Title: Tc00.1047053511277.350 Tubulin-specific chaperone, putative, Trypanosoma cruzi [Q4E5F9]

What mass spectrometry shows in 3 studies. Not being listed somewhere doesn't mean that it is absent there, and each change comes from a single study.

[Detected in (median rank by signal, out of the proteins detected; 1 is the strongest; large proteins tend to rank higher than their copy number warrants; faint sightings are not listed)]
cultured cells (Trypanosoma cruzi with Rattus norvegicus) [no. 1200 of 3100 (1 study)]
cultured cells [no. 1200 of 2600 (2 studies, 1100 to 1200)]
epimastigotes [no. 2400 of 7500 (1 study)]
amastigotes [no. 1900 of 4700 (1 study)]
cultured cells [no. 1300 of 1900 (1 study)]
trypomastigotes [no. 1900 of 3400 (1 study)]